**TG 15:0_32:2**

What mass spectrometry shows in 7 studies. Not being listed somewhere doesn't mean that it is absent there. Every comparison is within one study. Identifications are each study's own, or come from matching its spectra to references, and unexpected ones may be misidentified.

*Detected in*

- blood plasma (Homo sapiens)	3 studies
- blood serum (Homo sapiens)	1 study
- MCF-7 cells (Homo sapiens)	1 study
- T-47D cells (Homo sapiens)	1 study
- A549 cells (Homo sapiens)	1 study

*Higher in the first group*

- bone marrow-derived macrophages from male C57BL/6J mice | TLR2 ligand (48 h) vs no ligand, both preloaded with acetylated LDL | 2x (n=4)
- bone marrow-derived macrophages from male C57BL/6J mice | TLR3 ligand (48 h) vs no ligand, both preloaded with acetylated LDL | 3.7x (n=4)
- bone marrow-derived macrophages from male C57BL/6J mice | TLR4 ligand (48 h) vs no ligand, both preloaded with acetylated LDL | 8.3x (n=4)
- bone marrow-derived macrophages from male C57BL/6J mice | TLR7 ligand (48 h) vs no ligand, both preloaded with acetylated LDL | 7.4x (n=4)
- bone marrow-derived macrophages from male C57BL/6J mice | TLR9 ligand (48 h) vs no ligand, both preloaded with acetylated LDL | 2.4x (n=4)
- human MCF-7 breast cancer cells | giredestrant plus palbociclib (7 days) vs DMSO | 1.7x (n=4)

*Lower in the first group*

- human T-47D breast cancer cells | giredestrant plus palbociclib (7 days) vs DMSO | 1.6x (n=4)